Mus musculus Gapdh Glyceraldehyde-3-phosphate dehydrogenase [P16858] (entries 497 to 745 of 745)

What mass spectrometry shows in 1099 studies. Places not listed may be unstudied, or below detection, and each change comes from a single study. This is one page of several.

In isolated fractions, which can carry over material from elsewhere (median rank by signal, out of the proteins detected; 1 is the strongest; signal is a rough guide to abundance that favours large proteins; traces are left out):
hippocampus, synaptic membranes: #52 of 2900 (1 study)
triceps brachii muscle, soluble fraction: #26 of 720 (1 study)
tail tendon, soluble fraction: #50 of 2600 (1 study)
prefrontal cortex, synaptic membranes: #55 of 3100 (1 study)
heart, membranes: #62 of 3800 (2 studies, 44 to 79)
cerebral cortex, synaptoneurosomes: #76 of 5500 (2 studies, 15 to 140)
cortical neurons, membranes: #46 of 1900 (1 study)
fibroblasts, culture medium: #48 of 1900 (2 studies, 37 to 59)
blood plasma, extracellular vesicles: #43 of 1500 (3 studies, 7 to 130)
gonadal white adipocytes, culture medium: #92 of 6900 (1 study)
hepatocytes, culture medium: #41 of 1400 (1 study)
4T1 cells, extracellular vesicles: #37 of 1100 (1 study)
brain, ribosomes: #21 of 340 (1 study)
sciatic nerve, myelin: #36 of 1000 (1 study)
embryonic stem cells, mitotic chromosomes: #64 of 3100 (1 study)
HCA1 hepatocellular carcinoma cells, extracellular vesicles: #29 of 560 (1 study)
brain, RNA-bound proteins (XRNAX): #33 of 670 (1 study)
lung, insoluble fraction: #60 of 2000 (1 study)
mast cell intracellular traps, secretome: #29 of 440 (1 study)
dermal microvascular endothelial cells, extracellular vesicles: #80 of 3300 (1 study)
RAW264.7 cells, extracellular vesicles: #43 of 930 (1 study)
cerebellum, synaptic membranes: #80 of 3000 (1 study)
pancreatic stellate cells, culture medium: #24 of 260 (1 study)
lens, cytoskeleton: #21 of 200 (1 study)
T-cell blasts, exosomes: #84 of 3100 (1 study)
K7M2 cells, extracellular vesicles: #40 of 700 (1 study)
bone marrow c-Kit+ cells, culture medium: #49 of 1000 (1 study)
Melan-a cells, culture medium: #46 of 850 (1 study)
C2C12 myotubes, culture medium: #55 of 1200 (1 study)
mast cells, secretome: #29 of 340 (1 study)
mouse embryonic fibroblasts, extracellular vesicles: #31 of 380 (1 study)
Renca cells, extracellular vesicles: #46 of 840 (1 study)
pancreatic cancer cells, culture medium: #84 of 2800 (1 study)
brain endothelial cells, culture medium: #73 of 2000 (1 study)
pancreatic ductal adenocarcinoma cells, integrin adhesion complexes: #34 of 420 (1 study)
hippocampus, plaque penumbra 2: #35 of 440 (1 study)
triceps brachii muscle, myofibrillar fraction: #36 of 460 (1 study)
liver, extracellular vesicles: #63 of 1400 (1 study)
cytotoxic T cells, culture medium: #55 of 1000 (1 study)
pluripotent stem cells, chromatin: #130 of 5600 (1 study)
lung, integral membranes: #81 of 2200 (1 study)
bone marrow-derived macrophages, culture medium: #61 of 1200 (1 study)
heart, integral membranes: #58 of 1100 (1 study)
spleen, integral membranes: #95 of 2200 (1 study)
thymus, ribosomes: #31 of 230 (1 study)
brain, nucleus: #84 of 1600 (2 studies, 15 to 150)
iKras PDAC cells, RNA-bound proteins (OOPS interface): #98 of 2200 (1 study)
primary neurons, culture medium: #47 of 470 (1 study)
tail tendon, high salt/SDS extract: #74 of 1100 (1 study)
MC3T3-E1 osteoblasts, extracellular vesicles: #56 of 650 (1 study)
hippocampus, plaque penumbra 1: #42 of 360 (1 study)
dermal fibroblasts, extracellular matrix: #35 of 250 (1 study)
embryonic stem cells, cell surface: #72 of 1000 (1 study)
3T3-J2 fibroblasts, culture medium: #76 of 1100 (1 study)
spleen macrophages, culture medium: #41 of 280 (1 study)
embryonic stem cells, chromatin: #150 of 3700 (4 studies, 21 to 450)
cerebral cortex, synaptic membranes: #86 of 1100 (1 study)
bone marrow-derived macrophages, extracellular vesicles: #77 of 830 (1 study)
MH-S cells, extracellular vesicles: #180 of 4300 (1 study)
dermal fibroblasts, culture medium: #61 of 510 (3 studies, 48 to 64)
bronchoalveolar lavage fluid, extracellular vesicles: #45 of 280 (2 studies, 12 to 78)
primary hepatocytes, culture medium: #150 of 2900 (1 study)
8661 pancreatic cancer cells, culture medium: #140 of 2600 (1 study)
embryonic stem cells, acid-extracted histones: #100 of 1200 (1 study)
lung, extracellular vesicles: #180 of 3600 (1 study)
9091 pancreatic cancer cells, culture medium: #160 of 2700 (1 study)
liver, ribosomes: #53 of 280 (1 study)
blood serum, depleted of abundant proteins: #130 of 1700 (2 studies, 41 to 220)
embryonic fibroblasts, culture medium: #150 of 2300 (2 studies, 85 to 220)
pancreatic cancer cell lines, culture medium: #83 of 650 (1 study)
brain, mitochondrial-derived vesicles: #59 of 330 (1 study)
cortical cultures, culture medium (Mus musculus with Human alphaherpesvirus 1): #180 of 2600 (1 study)
J774 macrophages, light membranes: #200 of 3100 (1 study)
brain, peptide fraction (molecular weight cut-off filtrate): #89 of 630 (1 study)
cortical cultures, culture medium: #180 of 2500 (1 study)
M1 myeloid leukemia cells, cell surface: #100 of 800 (1 study)
primary hepatocytes, insoluble fraction: #180 of 2200 (1 study)
intestine, integral membranes: #170 of 1900 (1 study)
pancreatic cancer cells, cell surface: #93 of 590 (1 study)
heart, mitochondria: #140 of 1300 (9 studies, middle half 120 to 200)
AML12 cells, extracellular vesicles: #60 of 240 (1 study)
keratinocytes, culture medium: #71 of 330 (1 study)
hippocampus, senile plaques: #63 of 250 (1 study)
reprogrammed hepatocytes, culture medium: #170 of 1700 (1 study)
blood plasma, VLDL: #64 of 240 (1 study)
kidney, integral membranes: #180 of 1700 (1 study)
small intestine, extracellular vesicles: #140 of 900 (1 study)
Neuro-2a cells, insoluble fraction: #130 of 800 (1 study)
4T1 cells, microvesicles: #100 of 460 (1 study)
SCLC cells, extracellular vesicles: #240 of 2300 (1 study)
testis, 80S ribosomes: #200 of 1400 (1 study)
feces, extracellular proteins (Mus musculus with microbial community): #100 of 370 (1 study)
liver, nucleus: #300 of 2800 (1 study)
brown adipose tissue, mitochondria: #190 of 1100 (6 studies, 71 to 310)
blood serum, glycoprotein enrichment: #150 of 600 (1 study)
embryonic fibroblasts, chromatin gradient fraction 2: #270 of 1900 (1 study)
skeletal muscle, mitochondria: #150 of 610 (2 studies, 47 to 260)
blood serum, VLDL: #200 of 960 (1 study)
embryonic fibroblasts, chromatin gradient fraction 4: #280 of 1900 (1 study)
COPI vesicles: #160 of 560 (1 study)
splenic dendritic cells, plasma membrane: #270 of 1400 (1 study)
prostate dorsolateral lobe, extracellular matrix: #260 of 1200 (1 study)
liver, mitochondria: #340 of 2000 (7 studies, 59 to 620)
leptotene/zygotene spermatocytes, chromatin: #310 of 1700 (1 study)
adipocytes, extracellular vesicles: #350 of 1800 (1 study)
C2C12 cells, nucleus: #660 of 5800 (1 study)
kidney, mitochondria: #340 of 1600 (1 study)
splenic dendritic cells, intracellular compartment: #350 of 1500 (1 study)
brain, pericentric heterochromatin: #510 of 2800 (1 study)
kidney tubular epithelial cells, mitochondria: #360 of 1400 (1 study)
neocortex, 80S ribosomes: #490 of 2200 (1 study)
macrophages, ribosomes: #430 of 1400 (1 study)
hippocampus, autophagic vesicles: #490 of 1800 (1 study)
liver, post-nuclear supernatant: #1100 of 3800 (1 study)

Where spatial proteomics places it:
cytosol: E14TG2a cells
cytoplasm: liver

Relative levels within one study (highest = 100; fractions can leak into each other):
liver mitochondria 100, kidney mitochondria 84, brown adipose tissue mitochondria 47, heart mitochondria 27
skeletal muscle 100, telencephalon 43, heart 38, cerebellum 37, down to lung 20
intestinal smooth muscle 100, intestinal crypt (Paneth cell-enriched) 35, intestinal villus 30
thymus 100, spleen 86, lung 46, kidney 40
4-cell embryo 100, morula 97, 8-cell embryo 96, MII oocytes 89, down to blastocyst 38
brain nucleus 100, liver nucleus 35, brain pericentric heterochromatin 24, liver pericentric heterochromatin 5
cultured microglia 100, microglia 58, BV-2 cells 26
skeletal muscle 100, heart 27, brain 17, bone marrow 13, down to lung 4
dorsal spinal cord 100, paw skin 85, sciatic nerve 77, dorsal root ganglion 49
fractions of neural stem cells: cytosol 100, whole 56, nucleus 5
fractions of 4T1 cells: large extracellular vesicles 100, small extracellular vesicles 67, 2800 g pellet 67, blebbisomes 61, down to motile vesicles 14

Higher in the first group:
secreted proteins in concentrated culture supernatant of mouse 9091 pancreatic cancer cells; trametinib plus nintedanib (3 days) vs untreated: 2.1x (n=3)
secreted proteins in concentrated culture supernatant of mouse 9091 pancreatic cancer cells; trametinib plus nintedanib (7 days) vs untreated: 1.5x (n=3)
splenic CD23+ B cells from mice, purified and stimulated in vitro; TLR9 ligand added vs none, in wild-type B cells stimulated with anti-IgM and anti-CD40: 1.4x (n=4)
splenic CD23+ B cells from mice, purified and stimulated in vitro; TLR9 ligand added vs none, in Rock1 knockout B cells stimulated with anti-IgM and anti-CD40: 1.5x (n=4)
blood plasma of C57BL/6 (Black) mice; 5 days after Trypanosoma brucei brucei infection vs before infection, in control Black mice: 3.7x (n=4)
blood plasma of haptoglobin-knockout mice; 5 days after Trypanosoma brucei brucei infection vs before infection, in haptoglobin-knockout mice: 3.1x (n=4)
DTT/ACN-treated serum of adult male DBA/2 mice; malaria-associated ARDS at 7 days post-infection vs uninfected control: 4.9x (n=4)
TCA/acetone-precipitated serum of adult male DBA/2 mice; malaria-associated ARDS at 7 days post-infection vs uninfected control: 5.3x (n=4)
membrane fraction of bone marrow cells from INR leukemic mice co-cultured with bone marrow endothelial cells; Compound 27 Elovl1 inhibitor (7 days) vs vehicle: 1.9x (n=3)
laser-microdissected brain tissue regions of mice; amyloid plaques of APPPS1-21 mice vs regions of non-transgenic littermates: 1.7x (n=6)
brain of C57BL/6J mice; 4 weeks vs 1 week of age: 2.9x (n=9)
crude mitochondrial fraction from brown adipose tissue of adult mice; cold (6 °C) for 3 days vs thermoneutrality (30 °C): 1.8x (n=3)
crude mitochondrial fraction from brown adipose tissue of adult mice; cold (6 °C) for 7 days vs thermoneutrality (30 °C): 2.9x (n=3)
mouse embryonic fibroblasts and early iPSC colonies during reprogramming with Yamanaka factors; day 3 vs day 0 of reprogramming, CYLD-deficient: 2.1x (n=3)
heart tissue of mice; heterozygous Chchd10 mutant knock-in vs wild type: 1.3x (n=4)
neutrophils differentiated from mouse Hoxb8 cells for 4 days vs mouse Hoxb8 cell-derived progenitors, before differentiation; day 4 neutrophils vs day 0 progenitors, control cells: 2.1x (n=3)
kidney of C57BL/6J mice; 4 weeks vs 1 week of age: 1.7x (n=10)
whole lenses of postnatal day 1 C57BL/6J mice vs whole lenses of embryonic day 15.5 C57BL/6J mice; postnatal day 1 vs embryonic day 15.5, wild type: 1.4x (n=3)
cytoplasmic fraction of livers from 3-month-old C57BL/6 mice; hepatocyte-specific Atg7 knockout vs control: 1.8x
tumor interstitial fluid from lungs of adult mice; R3327-5'A cell injection (lung metastases) vs PBS injection: 1.7x (n=5)
cultured primary mouse mast cells; IgE and IL-33 vs untreated: 1.5x (n=4)
cultured primary mouse mast cells; IgE, IL-4 and IL-33 vs untreated: 1.8x (n=4)
matrix vesicles isolated from extracellular matrix of MC3T3-E1 mouse osteoblast cultures; day 21 vs day 7 of osteogenic differentiation: 1.4x (n=3)
CD11b-positive microglia isolated from cerebrum of mice; APP NL-G-F knock-in vs wild type, 12 months old: 1.6x (n=3)
oocyte-like cells (mini-oocytes) induced in culture from mouse embryonic stem cells vs fully grown oocytes collected from ovaries of mice; 4F mini-oocytes (day 21) vs in vivo fully grown oocytes: 2x (n=3)
oocyte-like cells (mini-oocytes) induced in culture from mouse embryonic stem cells vs fully grown oocytes collected from ovaries of mice; 8F mini-oocytes (day 21) vs in vivo fully grown oocytes: 2.7x (n=3)
purified monocytic myeloid-derived suppressor cells differentiated ex vivo from bone marrow of C57BL/6 mice vs ex vivo differentiated bone marrow-derived myeloid cells of C57BL/6 mice cultured in B16F0-MCSF conditioned medium; monocytic MDSC vs TAM: 2.3x (n=3)
NIH 3T3 mouse fibroblasts embedded in 3D collagen type I matrices; anoxia vs normoxia, both in soft collagen matrix: 1.5x (n=3)
oocytes isolated from mouse ovaries; postnatal day 5 vs day 2: 4.1x (n=6)
oocytes isolated from mouse ovaries; postnatal day 10 vs day 5: 1.9x (n=6)
oocytes isolated from mouse ovaries; postnatal day 15 vs day 10: 1.6x (n=6)
serum-free conditioned medium of mouse RAW264.7 macrophage cells; DMXAA (4 h) vs DMSO: 1.9x (n=3)
phagosomes isolated from RAW264.7 mouse macrophages; IFN-γ activation vs resting: 2.1x (n=3)
subcutaneous white adipose tissue of male C57BL/6J mice; cold (5 °C) vs thermoneutral (30 °C), 3 weeks: 1.7x (n=5)
tears of adult male mice; corneal abrasion (18 h) vs basal, in Pax6+/- mutant mice: 2.1x (n=5)
testis of 11-month-old male mice; human aromatase overexpression (AROM+) vs wild type: 1.6x (n=3)

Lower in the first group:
conditioned medium of lethally irradiated mouse 3T3-J2 fibroblast feeder cells; low-quality vs standard-quality feeder layer, medium at 6 h: 2.2x (n=3)
conditioned medium of lethally irradiated mouse 3T3-J2 fibroblast feeder cells; low-quality vs standard-quality feeder layer, medium at 16 h: 2x (n=3)
primary B cells from mouse lymph nodes, activated in culture; LPS + IL-4 stimulation vs naive: 1.6x (n=3)
blastocysts from C57BL/6J female x PWK/PhJ male mice, cultured in vitro from 8-cell embryos vs full-grown oocytes of C57BL/6J female mice; blastocyst vs full-grown oocyte: 1.9x (n=2)
blood serum of adult male C57BL/6JCrl mice; adenine-induced chronic kidney disease vs control diet, both vehicle-treated: 2x (n=5)
bronchoalveolar lavage fluid of mice after intratracheal instillation; carbon black (162 µg, day 1) vs vehicle control: 1.9x (n=3)
activated CD8+ T cells from mice; NAE1 knockout vs wild type: 1.7x (n=4)
cerebrospinal fluid of mice; A30P alpha-synuclein transgenic vs wild type, at 18 months of age: 1.9x (n=6)
cochleae of male BALB/c mice vs cochleae of adult male BALB/c mice; neonatal vs normal-hearing adult: 2x (n=3)
EpCAM+ colonic epithelial cells sorted from distal colon of C57BL/6 mice; CRM12 C. rodentium-attached cells (6 dpi) vs uninfected: 1.6x (n=3)
mouse embryonic fibroblasts and early iPSC colonies during reprogramming with Yamanaka factors; CYLD-deficient vs wild-type, day 4 of reprogramming: 1.6x (n=3)
ribosome-associated proteins enriched by RAPIDASH from mouse E14 embryonic stem cells vs ribosome-containing sucrose cushion pellet from mouse E14 embryonic stem cells; RAPIDASH eluate vs sucrose cushion pellet: 2.3x (n=3)
gastrocnemius muscle of adult male mice; COX10 knockout vs wild type: 2.5x (n=3)
hearts of 26-day-old Bud23 fl/fl mice; Bud23 knockout (Mck-Cre) vs Cre-negative littermate control: 1.6x (n=3)
kidney of adult mice; unilateral ureteral obstruction vs sham operation: 1.8x (n=5)
peptidisc membrane protein library from liver of mice; high-fat diet with ethanol in drinking water vs untreated: 2x (n=3)
cytoplasmic fraction of livers from 3-month-old C57BL/6 mice; p62 T352A knock-in vs p62 wild type, both with hepatocyte Atg7 knockout: 1.6x
quiescent primary lung fibroblasts from mice, grown to confluence in culture; 32 °C vs 37 °C, both in 350 mOsm/l medium: 1.3x (n=2)
sorted blood reticulocytes of mice; Maea conditional knockout (Vav1-Cre) vs wild type: 1.3x (n=2)
right ventricle of mice; Pkp2 conditional knockout vs control: 1.4x (n=5)
sorted male germ cells from mouse testis; zygotene vs leptotene spermatocytes: 1.5x (n=3)
superior mesenteric artery of 14-week-old mice; smooth muscle-specific LRP1 knockout vs wild type: 2.4x (n=4)
triceps muscle of mice; exercise training vs sedentary: 1.6x (n=5)

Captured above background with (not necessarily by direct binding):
pull-downs with anti-gephyrin or control binders from cortex and hippocampus lysates of adult C57BL/6J mice vs pull-downs with control IgG from cortex and hippocampus lysates of adult C57BL/6J mice; anti-gephyrin antibody 3B11 pull-down vs control IgG pull-down: 4.1x (n=3, technical repeats)
anti-FLAG pull-downs from mouse C2C12 myotubes differentiated for 72 h and transduced with retrovirus; VGLL3-Flag pull-down vs empty vector control, differentiated myotubes: 2.8x (n=3)
BiCAP GFP-trap pull-downs of FAM134B1-Venus fragment complexes from C2C12 myotubes; doxycycline-induced V2 complementation vs no doxycycline: 2.1x (n=4)
pull-downs with recombinant human FLNc domains from lysates of differentiated mouse C2 myotubes; FLNc d18-21 pull-down vs FLNc d1-3 pull-down: 3.4x (n=5)
affinity pull-downs from cultured mouse cells; TBK1 pull-down vs GFP alone: 3.4x (n=8)
affinity pull-downs from cultured mouse cells; TUBA4A pull-down vs GFP alone: 4.7x (n=8)
anti-FLAG pull-downs from crosslinked chromatin of mouse embryonic stem cells; Morc3-3xFLAG pull-down vs untagged control pull-down: 3.4x (n=3)
anti-HDAC6 pull-downs from mouse fibroblast cells; HDAC6 pull-down in wild-type vs HDAC6 knockout cells, both treated with cytochalasin D: 2.7x (n=3)
streptavidin pull-downs from biotin-labelled mouse IMCD3 cells; cilia-targeted BioID2 vs BioID2 alone, both wild type: 2.1x (n=6, technical repeats)
anti-human alpha-1 antitrypsin immunoprecipitates from livers of male C57BL/6J mice; anti-Z-AAT immunoprecipitation in PiZ mice vs in wild-type mice: 3.3x (n=4)
streptavidin pull-downs from mouse P19 cells expressing gamma1-COP-ultraID vs streptavidin pull-downs from mouse P19 cells expressing ultraID-Ago2; gamma1-COP-ultraID pull-down vs Ago2-ultraID pull-down, mock-treated: 2.3x (n=3)
streptavidin pull-downs from mouse P19 cells expressing gamma2-COP-ultraID vs streptavidin pull-downs from mouse P19 cells expressing ultraID-Ago2; gamma2-COP-ultraID pull-down vs Ago2-ultraID pull-down, mock-treated: 2.5x (n=3)

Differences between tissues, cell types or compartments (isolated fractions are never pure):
extracellular vesicles from mouse 4T1 breast cancer cells; MoVes vs small EVs: 4.1x lower (n=3)
extracellular vesicles from mouse 4T1 breast cancer cells; MoVes vs large EVs: 8x lower (n=3)
Mus musculus brain; MDVs vs parental mitochondria, PINK1 wild-type: 4.9x lower (n=3)
Mus musculus brain; MDVs vs parental mitochondria, PINK1 knockout: 5.5x lower (n=3)
Mus musculus; brain capillary fraction vs whole brain lysate: 5.4x lower (n=4)
Mus musculus; GFP-positive interneurons vs GFP-negative cells, both sham: 1.7x lower (n=6)
Mus musculus; dorsal spinal cord vs dorsal root ganglia: 2x higher (n=6)
Mus musculus mitochondria; heart vs skeletal muscle mitochondria, fed: 1.7x lower (n=5)
Mus musculus; heart vs skeletal muscle: 2.6x lower (n=4)
laser-capture microdissected regions of mouse small intestine; crypt region (Paneth cell-enriched) vs smooth muscle: 2.7x lower (n=3)
Mus musculus; kidney vs brain: 1.4x lower (n=2)
heart tissue of mice; left atrium vs left ventricle: 1.6x lower (n=3)
Mus musculus mitochondria; liver vs heart: 3.7x higher (n=5)
hepatocytes sorted by CD73 and E-cadherin from mouse liver; lobule layer 8 vs lobule layer 1: 2.1x higher (n=5)
Mus musculus; liver vs brain: 1.4x lower (n=2)
Mus musculus liver; pericentric heterochromatin vs whole nuclei, liver: 6.7x lower (n=3)
Mus musculus; liver vs brain: 1.3x lower (n=2)
Mus musculus membranes; lung vs liver: 4.3x lower (n=3)
Mus musculus nuclear extract; lung vs liver, ZT7: 2x lower (n=3)
Mus musculus nuclear extract; lung vs liver, ZT10: 3.2x lower (n=3)
mouse neural stem cells; nucleus vs whole cell input: 12x lower (n=4)
mouse neural stem cells; nucleus vs cytosol: 21x lower (n=4)
Mus musculus; pDC vs cDC1: 1.7x lower (n=4)
myosin-heavy-chain-immunolabeled, laser-microdissected skeletal muscle fibers from soleus and tibialis anterior of wild-type mice; type IIb vs type I fibers: 1.7x higher (n=15)
myosin-heavy-chain-immunolabeled, laser-microdissected skeletal muscle fibers from soleus and tibialis anterior of wild-type mice; type IIx vs type IIb fibers: 1.6x lower (n=13)
Mus musculus; epithelial cell-enriched fraction vs whole jejunum tissue: 2x lower (n=9)
soleus muscle of mice, dissected into parts; tendon vs central muscle: 2x lower (n=4)

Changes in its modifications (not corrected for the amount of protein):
K249 ubiquitylation (GlyGly on lysine) (P16858): tibialis anterior muscle of adult C57BL/6 mice electroporated with plasmid; MuRF1 overexpression vs empty vector control: 2.2x higher (n=4)
S149 phosphorylation (P16858): mouse Ba/F3 pro-B cells expressing JAK2; JAK2 V617F vs wild-type JAK2, both untreated: 1.6x higher (n=4)
S208 phosphorylation (P16858): mouse 3T3-L1 adipocytes differentiated in culture; TNF vs untreated, both insulin-stimulated: 1.6x lower (n=4)
S208 phosphorylation (P16858): mouse 3T3-L1 adipocytes differentiated in culture; antimycin A vs untreated, both insulin-stimulated: 1.8x lower (n=4)
S208 phosphorylation (P16858): mouse 3T3-L1 adipocytes differentiated in culture; TNF vs untreated, both unstimulated: 1.6x lower (n=4)
S23 phosphorylation (P16858): mouse 3T3-L1 adipocytes differentiated in culture; TNF vs untreated, both insulin-stimulated: 2x lower (n=4)
S264 phosphorylation (P16858): mouse 3T3-L1 adipocytes differentiated in culture; dexamethasone vs untreated, both unstimulated: 3.2x lower (n=4)
S264 phosphorylation (P16858): cultured hippocampal neurons from mouse embryos (DIV21); high KCl (56 mM, 5 min) vs low KCl (5.6 mM, 5 min): 1.5x higher (n=4)
S264 phosphorylation (D2KHZ9): quiescent primary lung fibroblasts from mice, grown to confluence in culture; 32 °C vs 37 °C, both in 350 mOsm/l medium: 3.3x lower (n=2)
S264 phosphorylation (P16858): mouse NIH3T3 cell clones stably expressing human Erk1; day 3 vs day 1 after plating, wild-type Erk1: 1.9x higher (n=3)
S264 phosphorylation (P16858): mouse NIH3T3 cell clones stably expressing human Erk1; day 3 vs day 1 after plating, Erk1 R84H: 4.5x higher (n=3)
S264 phosphorylation (P16858): mouse NIH3T3 cell clones stably expressing human Erk1; day 3 vs day 1 after plating, Erk1 R84S: 3.7x higher (n=3)
S264 phosphorylation (P16858): mouse NIH3T3 cell clones stably expressing human Erk1; BVD-523 vs no inhibitor, Erk1 R84S, day 3: 3.2x lower (n=3)
S331 phosphorylation (P16858): mouse embryonic stem cells grown in SILAC medium; etoposide (0.5 µM, 4 h) vs untreated: 2.8x higher (n=2)
T182 phosphorylation (P16858): mouse 3T3-L1 adipocytes differentiated in culture; insulin (100 nM, 10 min) vs no insulin, in control cells: 2.6x higher (n=6)
T182 phosphorylation (P16858): mouse 3T3-L1 adipocytes differentiated in culture; insulin (100 nM, 10 min) vs no insulin, in TNF-treated cells: 2.4x higher (n=4)
T182 phosphorylation (P16858): mouse 3T3-L1 adipocytes differentiated in culture; dexamethasone vs untreated, both insulin-stimulated: 3x lower (n=4)
T182 phosphorylation (P16858): mouse 3T3-L1 adipocytes differentiated in culture; antimycin A vs untreated, both insulin-stimulated: 3.3x lower (n=4)
T182 phosphorylation (P16858): mouse NMuMG mammary epithelial cells stably expressing the indicated construct; Fgfr2 lacking exon 18 fused to Bicc1 vs full-length Fgfr2 fused to Bicc1: 1.8x higher (n=3)
T235 phosphorylation (D2KHZ9): quiescent primary lung fibroblasts from mice, grown to confluence in culture; 450 mOsm/l medium vs 350 mOsm/l control, both at 37 °C: 1.5x lower (n=2)
T235 phosphorylation (D2KHZ9): quiescent primary lung fibroblasts from mice, grown to confluence in culture; 32 °C vs 37 °C, both in 350 mOsm/l medium: 1.4x lower (n=2)
T81 phosphorylation (P16858): mouse Ba/F3 pro-B cells expressing JAK2; JAK2 V617F vs wild-type JAK2, both untreated: 2.2x lower (n=4)
Y316 phosphorylation (P16858): short-term expanded primary CD4+ T cells from mouse lymph nodes and spleen; TCR stimulation (120 s) vs unstimulated: 1.8x lower (n=3)
Y316 phosphotyrosine (P16858): mouse NMuMG mammary epithelial cells stably expressing the indicated construct; Fgfr2 lacking exon 18 vs full-length Fgfr2: 2.1x higher (n=3)